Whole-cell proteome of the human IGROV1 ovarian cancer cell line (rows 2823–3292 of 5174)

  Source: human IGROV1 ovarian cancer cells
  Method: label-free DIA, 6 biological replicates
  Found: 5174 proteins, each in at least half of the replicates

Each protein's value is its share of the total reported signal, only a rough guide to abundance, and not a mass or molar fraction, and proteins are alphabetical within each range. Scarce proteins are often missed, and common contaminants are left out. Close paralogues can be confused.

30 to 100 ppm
  AATF Protein AATF
  ABCB10 ATP-binding cassette sub-family B member 10, mitochondrial
  ABCC1 Multidrug resistance-associated protein 1
  ABCC4 ATP-binding cassette sub-family C member 4
  ABT1 Activator of basal transcription 1
  ACAD8 Isobutyryl-CoA dehydrogenase, mitochondrial
  ACBD5 Acyl-CoA-binding domain-containing protein 5
  ACP2 Lysosomal acid phosphatase
  ACTA2/ACTG2 Actin, aortic smooth muscle
  ACTR1A Alpha-centractin
  AK6 Adenylate kinase isoenzyme 6
  AKAP8L A-kinase anchor protein 8-like
  ALG8 Dolichyl pyrophosphate Glc1Man9GlcNAc2 alpha-1,3-glucosyltransferase
  ALKBH2 DNA oxidative demethylase ALKBH2
  ALKBH5 RNA demethylase ALKBH5
  ANAPC4 Anaphase-promoting complex subunit 4
  ANAPC7 Anaphase-promoting complex subunit 7
  ANK3 Ankyrin-3
  ANKFY1 Rabankyrin-5
  ARFIP1 Arfaptin-1
  ARHGAP5 Rho GTPase-activating protein 5
  ARL6IP4 ADP-ribosylation factor-like protein 6-interacting protein 4
  ARL6IP6 ADP-ribosylation factor-like protein 6-interacting protein 6
  ARMC8 Armadillo repeat-containing protein 8
  ARPC1A Actin-related protein 2/3 complex subunit 1A
  ASCC2 Activating signal cointegrator 1 complex subunit 2
  ATP2B1 Plasma membrane calcium-transporting ATPase 1
  ATP5PF ATP synthase peripheral stalk subunit F6, mitochondrial
  ATP6V1H V-type proton ATPase subunit H
  AUH Methylglutaconyl-CoA hydratase, mitochondrial
  BAIAP2L1 BAR/IMD domain-containing adapter protein 2-like 1
  BIRC2 Baculoviral IAP repeat-containing protein 2
  BIRC6 Dual E2 ubiquitin-conjugating enzyme/E3 ubiquitin-protein ligase BIRC6
  BRK1 Protein BRICK1
  BUD23 18S rRNA (guanine-N(7))-methyltransferase
  CAB39 Calcium-binding protein 39
  CASP2 Caspase-2
  CBR4 3-oxoacyl-[acyl-carrier-protein] reductase
  CCN1 CCN family member 1
  CCNK Cyclin-K
  CDK5 Cyclin-dependent kinase 5
  CERS2 Ceramide synthase 2
  CFDP1 Craniofacial development protein 1
  CHRAC1 Chromatin accessibility complex protein 1
  CIAO2B Cytosolic iron-sulfur assembly component 2B
  COPS7A COP9 signalosome complex subunit 7a
  CPT1A Carnitine O-palmitoyltransferase 1, liver isoform
  CYTH3 Cytohesin-3
  DCAF7 DDB1- and CUL4-associated factor 7
  DCTN4 Dynactin subunit 4
  DCUN1D1 DCN1-like protein 1
  DDRGK1 DDRGK domain-containing protein 1
  DDX10 Probable ATP-dependent RNA helicase DDX10
  DDX41 Probable ATP-dependent RNA helicase DDX41
  DDX49 Probable ATP-dependent RNA helicase DDX49
  DDX50 ATP-dependent RNA helicase DDX50
  DDX52 Probable ATP-dependent RNA helicase DDX52
  DENND2A DENN domain-containing protein 2A
  DENND4C DENN domain-containing protein 4C
  DHODH Dihydroorotate dehydrogenase (quinone), mitochondrial
  DHRS4 Dehydrogenase/reductase SDR family member 4
  DHX33 ATP-dependent RNA helicase DHX33
  DHX37 Probable ATP-dependent RNA helicase DHX37
  DLG3 Disks large homolog 3
  DNAJC10 DnaJ homolog subfamily C member 10
  DPF2 Zinc finger protein ubi-d4
  DPP9 Dipeptidyl peptidase 9
  DPYD Dihydropyrimidine dehydrogenase [NADP(+)]
  EEA1 Early endosome antigen 1
  EIF2D Eukaryotic translation initiation factor 2D
  ELMOD2 ELMO domain-containing protein 2
  EMC7 Endoplasmic reticulum membrane protein complex subunit 7
  ENO2 Gamma-enolase
  EPB41L1 Band 4.1-like protein 1
  ERAP2 Endoplasmic reticulum aminopeptidase 2
  ERCC6L DNA excision repair protein ERCC-6-like
  ERGIC3 Endoplasmic reticulum-Golgi intermediate compartment protein 3
  ETFDH Electron transfer flavoprotein-ubiquinone oxidoreductase, mitochondrial
  EXOSC7 Exosome complex component RRP42
  FAH Fumarylacetoacetase
  FAM107B Protein FAM107B
  FANCD2 Fanconi anemia group D2 protein
  FANCI Fanconi anemia group I protein
  FBN2 Fibrillin-2
  FLOT2 Flotillin-2
  FLYWCH2 FLYWCH family member 2
  FNTA Protein farnesyltransferase/geranylgeranyltransferase type-1 subunit alpha
  FRG1 Protein FRG1
  FTSJ1 tRNA (cytidine(32)/guanosine(34)-2'-O)-methyltransferase
  FXR2 RNA-binding protein FXR2
  G3BP2 Ras GTPase-activating protein-binding protein 2
  GAA Lysosomal alpha-glucosidase
  GALNT7 N-acetylgalactosaminyltransferase 7
  GAMT Guanidinoacetate N-methyltransferase
  GBP5 Guanylate-binding protein 5
  GLMN Glomulin
  GNPNAT1 Glucosamine 6-phosphate N-acetyltransferase
  GOLIM4 Golgi integral membrane protein 4
  GOLM1 Golgi membrane protein 1
  GOSR1 Golgi SNAP receptor complex member 1
  GPN1 GPN-loop GTPase 1
  GPRC5C G-protein coupled receptor family C group 5 member C
  GRB10 Growth factor receptor-bound protein 10
  HAX1 HCLS1-associated protein X-1
  HBS1L HBS1-like protein
  HCK Tyrosine-protein kinase HCK
  HECTD1 E3 ubiquitin-protein ligase HECTD1
  HLA-A HLA class I histocompatibility antigen, A alpha chain
  HPCAL1 Hippocalcin-like protein 1
  HSBP1 Heat shock factor-binding protein 1
  IFT25 Intraflagellar transport protein 25 homolog
  INPPL1 Phosphatidylinositol 3,4,5-trisphosphate 5-phosphatase 2
  INTS12 Integrator complex subunit 12
  INTS3 Integrator complex subunit 3
  ITGA5 Integrin alpha-5
  JUP Junction plakoglobin
  KANK2 KN motif and ankyrin repeat domain-containing protein 2
  KATNA1 Katanin p60 ATPase-containing subunit A1
  KCT2 Keratinocyte-associated transmembrane protein 2
  KDM3B Lysine-specific demethylase 3B
  KIF22 Kinesin-like protein KIF22
  KLC1 Kinesin light chain 1
  KPNA1 Importin subunit alpha-5
  LAMTOR5 Ragulator complex protein LAMTOR5
  LCLAT1 Lysocardiolipin acyltransferase 1
  LEMD2 LEM domain-containing protein 2
  LEMD3 Inner nuclear membrane protein Man1
  LIG3 DNA ligase 3
  LIPA Lysosomal acid lipase/cholesteryl ester hydrolase
  LLGL2 LLGL scribble cell polarity complex component 2
  LMF2 Lipase maturation factor 2
  LRP1 Prolow-density lipoprotein receptor-related protein 1
  LRRC8A Volume-regulated anion channel subunit LRRC8A
  LRRC8C Volume-regulated anion channel subunit LRRC8C
  LSG1 Large subunit GTPase 1 homolog
  LUC7L Putative RNA-binding protein Luc7-like 1
  LYN Tyrosine-protein kinase Lyn
  LZTS1 Leucine zipper putative tumor suppressor 1
  MAK16 Protein MAK16 homolog
  MAN2A1 Alpha-mannosidase 2
  MAP2K6 Dual specificity mitogen-activated protein kinase kinase 6
  MAP4K4 Mitogen-activated protein kinase kinase kinase kinase 4
  MAPK14 Mitogen-activated protein kinase 14
  MARCHF5 E3 ubiquitin-protein ligase MARCHF5
  MBD3 Methyl-CpG-binding domain protein 3
  MDN1 Midasin
  MFN1 Mitofusin-1
  MGME1 Mitochondrial genome maintenance exonuclease 1
  MLLT1 Protein ENL
  MMTAG2 Multiple myeloma tumor-associated protein 2
  MMUT Methylmalonyl-CoA mutase, mitochondrial
  MON2 Protein MON2 homolog
  MRPL39 Large ribosomal subunit protein mL39
  MRPS11 Small ribosomal subunit protein uS11m
  MRPS30 Large ribosomal subunit protein mL65
  MTCH1 Mitochondrial carrier homolog 1
  MTFP1 Mitochondrial fission process protein 1
  MTPAP Poly(A) RNA polymerase, mitochondrial
  MYH14 Myosin-14
  MYL6B Myosin light chain 6B
  MYLK Myosin light chain kinase, smooth muscle
  NADK2 NAD kinase 2, mitochondrial
  NCAPD3 Condensin-2 complex subunit D3
  NCS1 Neuronal calcium sensor 1
  NDUFAB1 Acyl carrier protein, mitochondrial
  NDUFAF7 Protein arginine methyltransferase NDUFAF7, mitochondrial
  NDUFS4 NADH dehydrogenase [ubiquinone] iron-sulfur protein 4, mitochondrial
  NFS1 Cysteine desulfurase
  NFU1 NFU1 iron-sulfur cluster scaffold homolog, mitochondrial
  NIPSNAP3A Protein NipSnap homolog 3A
  NMD3 60S ribosomal export protein NMD3
  NOL6 Nucleolar protein 6
  NOP9 Nucleolar protein 9
  NPC2 NPC intracellular cholesterol transporter 2
  NPTN Neuroplastin
  NT5C 5'(3')-deoxyribonucleotidase, cytosolic type
  NT5DC1 5'-nucleotidase domain-containing protein 1
  NUCB2 Nucleobindin-2
  NUDCD3 NudC domain-containing protein 3
  NUDT16L1 Tudor-interacting repair regulator protein
  NUMB Protein numb homolog
  NUP62 Nuclear pore glycoprotein p62
  OCIAD1 OCIA domain-containing protein 1
  OCRL Inositol polyphosphate 5-phosphatase OCRL
  ORMDL3 ORM1-like protein 3
  OTULIN Ubiquitin thioesterase otulin
  PALS2 Protein PALS2
  PARD3 Partitioning defective 3 homolog
  PARP14 Protein mono-ADP-ribosyltransferase PARP14
  PARP4 Protein mono-ADP-ribosyltransferase PARP4
  PCID2 PCI domain-containing protein 2
  PCYT2 Ethanolamine-phosphate cytidylyltransferase
  PDHX Pyruvate dehydrogenase protein X component, mitochondrial
  PEA15 Astrocytic phosphoprotein PEA-15
  PEF1 Peflin
  PHF23 PHD finger protein 23
  PIGK GPI-anchor transamidase
  PIGT GPI-anchor transamidase component PIGT
  PITHD1 PITH domain-containing protein 1
  PKLR Pyruvate kinase PKLR
  POLA2 DNA polymerase alpha subunit B
  POLD3 DNA polymerase delta subunit 3
  POU2F1 POU domain, class 2, transcription factor 1
  PPCS Phosphopantothenate--cysteine ligase
  PPIE Peptidyl-prolyl cis-trans isomerase E
  PPME1 Protein phosphatase methylesterase 1
  PPP1R9B Neurabin-2
  PPP2R5A Serine/threonine-protein phosphatase 2A 56 kDa regulatory subunit alpha isoform
  PPP4R2 Serine/threonine-protein phosphatase 4 regulatory subunit 2
  PPP4R3B/PPP4R3A Serine/threonine-protein phosphatase 4 regulatory subunit 3B
  PPP6R1 Serine/threonine-protein phosphatase 6 regulatory subunit 1
  PRKAB1 5'-AMP-activated protein kinase subunit beta-1
  PRPSAP1 Phosphoribosyl pyrophosphate synthase-associated protein 1
  PRRC1 Protein PRRC1
  PTPN12 Tyrosine-protein phosphatase non-receptor type 12
  PTPN6 Tyrosine-protein phosphatase non-receptor type 6
  QRICH1 Transcriptional regulator QRICH1
  QRSL1 Glutamyl-tRNA(Gln) amidotransferase subunit A, mitochondrial
  RAB30 Ras-related protein Rab-30
  RAB5B Ras-related protein Rab-5B
  RABEPK Rab9 effector protein with kelch motifs
  RABGAP1 Rab GTPase-activating protein 1
  RAD50 DNA repair protein RAD50
  RALA Ras-related protein Ral-A
  RFK Riboflavin kinase
  RGS10 Regulator of G-protein signaling 10
  RHPN2 Rhophilin-2
  RNASEH2C Ribonuclease H2 subunit C
  RNF40 E3 ubiquitin-protein ligase BRE1B
  RNMT mRNA cap guanine-N(7) methyltransferase
  RPS19BP1 Active regulator of SIRT1
  RSF1 Remodeling and spacing factor 1
  RTKN Rhotekin
  RUFY1 RUN and FYVE domain-containing protein 1
  RWDD4 RWD domain-containing protein 4
  SAR1B Small COPII coat GTPase SAR1B
  SCAF11 Protein SCAF11
  SF3B5 Splicing factor 3B subunit 5
  SGSH N-sulphoglucosamine sulphohydrolase
  SLAIN2 SLAIN motif-containing protein 2
  SLC29A1 Equilibrative nucleoside transporter 1
  SLC2A3 Solute carrier family 2, facilitated glucose transporter member 3
  SLC30A7 Zinc transporter 7
  SLC35A4 SLC35A4 upstream open reading frame protein
  SLC4A1AP Kanadaptin
  SMARCD1 SWI/SNF-related matrix-associated actin-dependent regulator of chromatin subfamily D member 1
  SMN1 Survival motor neuron protein
  SNAP29 Synaptosomal-associated protein 29
  SNAPIN SNARE-associated protein Snapin
  SPAG7 Sperm-associated antigen 7
  SPP1 Osteopontin
  SPTLC1 Serine palmitoyltransferase 1
  SRC Proto-oncogene tyrosine-protein kinase Src
  SRSF5 Serine/arginine-rich splicing factor 5
  SSNA1 Microtubule nucleation factor SSNA1
  STAM Signal transducing adapter molecule 1
  STAMBP STAM-binding protein
  STAT6 Signal transducer and activator of transcription 6
  SUN1 SUN domain-containing protein 1
  SYAP1 Synapse-associated protein 1
  TARS2 Threonine--tRNA ligase, mitochondrial
  TBCE Tubulin-specific chaperone E
  TDP2 Tyrosyl-DNA phosphodiesterase 2
  TFAM Transcription factor A, mitochondrial
  TFB2M Dimethyladenosine transferase 2, mitochondrial
  TGM2 Protein-glutamine gamma-glutamyltransferase 2
  THOC3 THO complex subunit 3
  TIGAR Fructose-2,6-bisphosphatase TIGAR
  TIMP3 Metalloproteinase inhibitor 3
  TMA16 Translation machinery-associated protein 16
  TMED4 Transmembrane emp24 domain-containing protein 4
  TMUB1 Transmembrane and ubiquitin-like domain-containing protein 1
  TMX4 Thioredoxin-related transmembrane protein 4
  TNS3 Tensin-3
  TOE1 Target of EGR1 protein 1
  TP53I3 Quinone oxidoreductase PIG3
  TRIOBP TRIO and F-actin-binding protein
  TRIP11 Thyroid receptor-interacting protein 11
  TRIP12 E3 ubiquitin-protein ligase TRIP12
  TRIP4 Activating signal cointegrator 1
  TRMT1 tRNA (guanine(26)-N(2))-dimethyltransferase
  TTI1 TELO2-interacting protein 1 homolog
  TUBA8 Tubulin alpha-8 chain
  U2AF1 Splicing factor U2AF 35 kDa subunit
  UBL4A Ubiquitin-like protein 4A
  UBR5 E3 ubiquitin-protein ligase UBR5
  UNG Uracil-DNA glycosylase
  VAMP7 Vesicle-associated membrane protein 7
  VAMP8 Vesicle-associated membrane protein 8
  VEZT Vezatin
  VPS39 Vam6/Vps39-like protein
  VPS45 Vacuolar protein sorting-associated protein 45
  WASHC2A WASH complex subunit 2A
  WBP2 WW domain-binding protein 2
  XAB2 Pre-mRNA-splicing factor SYF1
  YIF1A Protein YIF1A
  YIF1B Protein YIF1B
  YY1 Transcriptional repressor protein YY1
  ZFP36L1 mRNA decay activator protein ZFP36L1
  ZHX2 Zinc fingers and homeoboxes protein 2
  ZNF185 Zinc finger protein 185
  ZNF428 Zinc finger protein 428
  ZNF598 E3 ubiquitin-protein ligase ZNF598
  ZNHIT2 Zinc finger HIT domain-containing protein 2

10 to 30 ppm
  ABHD16A Phosphatidylserine lipase ABHD16A
  ALDH5A1 Succinate-semialdehyde dehydrogenase, mitochondrial
  ANAPC2 Anaphase-promoting complex subunit 2
  ANLN Anillin
  AP3S2 AP-3 complex subunit sigma-2
  ARHGAP35 Rho GTPase-activating protein 35
  ARMC1 Armadillo repeat-containing protein 1
  ARRB2 Beta-arrestin-2
  AVL9 Late secretory pathway protein AVL9 homolog
  BRI3BP BRI3-binding protein
  C8orf82 UPF0598 protein C8orf82
  CASP8 Caspase-8
  CAVIN2 Caveolae-associated protein 2
  CDC27 Cell division cycle protein 27 homolog
  CDC42EP4 Cdc42 effector protein 4
  CEMIP2 Cell surface hyaluronidase CEMIP2
  CGN Cingulin
  CHM Rab proteins geranylgeranyltransferase component A 1
  CHMP1A Charged multivesicular body protein 1a
  CKS1B Cyclin-dependent kinases regulatory subunit 1
  CMSS1 Protein CMSS1
  COA6 Cytochrome c oxidase assembly factor 6 homolog
  COG2 Conserved oligomeric Golgi complex subunit 2
  COQ8A Atypical kinase COQ8A, mitochondrial
  COX6C Cytochrome c oxidase subunit 6C
  CRYZL1 Quinone oxidoreductase-like protein 1
  CTNNA2/CTNNA1 Catenin alpha-2
  CUL4A Cullin-4A
  DCLK1 Serine/threonine-protein kinase DCLK1
  DCTN5 Dynactin subunit 5
  DDX28 Probable ATP-dependent RNA helicase DDX28
  DHX38 Pre-mRNA-splicing factor ATP-dependent RNA helicase PRP16
  DHX57 Putative ATP-dependent RNA helicase DHX57
  DHX8 ATP-dependent RNA helicase DHX8
  DMAP1 DNA methyltransferase 1-associated protein 1
  DNASE2 Deoxyribonuclease-2-alpha
  DOHH Deoxyhypusine hydroxylase
  DPM3 Dolichol-phosphate mannosyltransferase subunit 3
  DR1 Protein Dr1
  DUSP12 Dual specificity protein phosphatase 12
  EIF4ENIF1 Eukaryotic translation initiation factor 4E transporter
  ENO3 Beta-enolase
  EP300/CREBBP Histone acetyltransferase p300
  ERGIC1 Endoplasmic reticulum-Golgi intermediate compartment protein 1
  FAM136A Protein FAM136A
  FAM20B Glycosaminoglycan xylosylkinase
  FASTKD5 FAST kinase domain-containing protein 5, mitochondrial
  FBLIM1 Filamin-binding LIM protein 1
  FBXL12 F-box/LRR-repeat protein 12
  FKBP5 Peptidyl-prolyl cis-trans isomerase FKBP5
  GAK Cyclin-G-associated kinase
  GLTP Glycolipid transfer protein
  GTPBP1 GTP-binding protein 1
  GUK1 Guanylate kinase
  HIP1 Huntingtin-interacting protein 1
  HMGN5 High mobility group nucleosome-binding domain-containing protein 5
  HOOK3 Protein Hook homolog 3
  HSPA12A Heat shock 70 kDa protein 12A
  HSPA2 Heat shock-related 70 kDa protein 2
  IFIT1 Antiviral innate immune response effector IFIT1
  INTS11 Integrator complex subunit 11
  JAGN1 Protein jagunal homolog 1
  KEAP1 Kelch-like ECH-associated protein 1
  KIF1C/KIF1B/KIF1A Kinesin-like protein KIF1C
  KIRREL1 Kin of IRRE-like protein 1
  KPNA4 Importin subunit alpha-3
  L2HGDH L-2-hydroxyglutarate dehydrogenase, mitochondrial
  LANCL2 LanC-like protein 2
  LIMA1 LIM domain and actin-binding protein 1
  LRRC41 Leucine-rich repeat-containing protein 41
  LTV1 Protein LTV1 homolog
  MAP2K1 Dual specificity mitogen-activated protein kinase kinase 1
  MAP2K4 Dual specificity mitogen-activated protein kinase kinase 4
  MAP3K4 Mitogen-activated protein kinase kinase kinase 4
  MCRIP1 Mapk-regulated corepressor-interacting protein 1
  MECP2 Methyl-CpG-binding protein 2
  MED14 Mediator of RNA polymerase II transcription subunit 14
  MED23 Mediator of RNA polymerase II transcription subunit 23
  MEOX2 Homeobox protein MOX-2
  MFN2 Mitofusin-2
  MIEF1 Mitochondrial ribosome and complex I assembly factor AltMIEF1
  MINPP1 Multiple inositol polyphosphate phosphatase 1
  MPZL1 Myelin protein zero-like protein 1
  MRPL2 Large ribosomal subunit protein uL2m
  MRPL40 Large ribosomal subunit protein mL40
  MRPS15 Small ribosomal subunit protein uS15m
  MRPS18B Small ribosomal subunit protein mS40
  MSH2 DNA mismatch repair protein Msh2
  MTERF3 Transcription termination factor 3, mitochondrial
  MTOR Serine/threonine-protein kinase mTOR
  NAA35 N-alpha-acetyltransferase 35, NatC auxiliary subunit
  NCAPG2 Condensin-2 complex subunit G2
  NEK7 Serine/threonine-protein kinase Nek7
  NF1 Neurofibromin
  NOC3L Nucleolar complex protein 3 homolog
  NRBP1 Nuclear receptor-binding protein
  NSMCE4A Non-structural maintenance of chromosomes element 4 homolog A
  NT5DC2 5'-nucleotidase domain-containing protein 2
  NTMT1 N-terminal Xaa-Pro-Lys N-methyltransferase 1
  NUMBL Numb-like protein
  ODR4 Protein odr-4 homolog
  OSBPL3 Oxysterol-binding protein-related protein 3
  PAK4 Serine/threonine-protein kinase PAK 4
  PEX19 Peroxisomal biogenesis factor 19
  PHC2 Polyhomeotic-like protein 2
  PI4K2A Phosphatidylinositol 4-kinase type 2-alpha
  PIGS GPI-anchor transamidase component PIGS
  PITPNM1 Membrane-associated phosphatidylinositol transfer protein 1
  POLE4 DNA polymerase epsilon subunit 4
  POP4 Ribonuclease P protein subunit p29
  PPL Periplakin
  PRCC Proline-rich protein PRCC
  PREPL Prolyl endopeptidase-like
  PRMT9 Protein arginine N-methyltransferase 9
  PROCR Endothelial protein C receptor
  PRPSAP2 Phosphoribosyl pyrophosphate synthase-associated protein 2
  PSMG3 Proteasome assembly chaperone 3
  PSTPIP2 Proline-serine-threonine phosphatase-interacting protein 2
  PTER N-acetyltaurine hydrolase
  PTGFRN Prostaglandin F2 receptor negative regulator
  QPCTL Glutaminyl-peptide cyclotransferase-like protein
  RAB12 Ras-related protein Rab-12
  RAD18 E3 ubiquitin-protein ligase RAD18
  RAP1A Ras-related protein Rap-1A
  RB1 Retinoblastoma-associated protein
  RBBP6 E3 ubiquitin-protein ligase RBBP6
  RBM12B RNA-binding protein 12B
  RBM15 RNA-binding protein 15
  RCOR1 REST corepressor 1
  RDH10 Retinol dehydrogenase 10
  RFC1 Replication factor C subunit 1
  RIOX1 Ribosomal oxygenase 1
  RNF20 E3 ubiquitin-protein ligase BRE1A
  RPF1 Ribosome production factor 1
  RPP38 Ribonuclease P protein subunit p38
  RRAGC Ras-related GTP-binding protein C
  RUSF1 RUS family member 1
  RXRB Retinoic acid receptor RXR-beta
  SBNO1 Protein strawberry notch homolog 1
  SEC24B Protein transport protein Sec24B
  SESTD1 SEC14 domain and spectrin repeat-containing protein 1
  SLC44A1 Choline transporter-like protein 1
  SMAP2 Stromal membrane-associated protein 2
  SMARCC2 SWI/SNF complex subunit SMARCC2
  SMG6 Telomerase-binding protein EST1A
  SNRPC U1 small nuclear ribonucleoprotein C
  SNUPN Snurportin-1
  SPATS2L SPATS2-like protein
  SPG21 Maspardin
  TBC1D9B TBC1 domain family member 9B
  TEX264 Testis-expressed protein 264
  THG1L Probable tRNA(His) guanylyltransferase
  TMEM30A Cell cycle control protein 50A
  TRIM29 Tripartite motif-containing protein 29
  TRMT5 tRNA (guanine(37)-N(1))-methyltransferase
  TRRAP Transformation/transcription domain-associated protein
  TTC9C Tetratricopeptide repeat protein 9C
  UAP1L1 UDP-N-acetylhexosamine pyrophosphorylase-like protein 1
  UBQLN2 Ubiquilin-2
  UBR7 Putative E3 ubiquitin-protein ligase UBR7
  USE1 Vesicle transport protein USE1
  VCAN Versican core protein
  XIAP E3 ubiquitin-protein ligase XIAP
  XPO4 Exportin-4
  ZDHHC5 Palmitoyltransferase ZDHHC5
  ZNF622 Cytoplasmic 60S subunit biogenesis factor ZNF622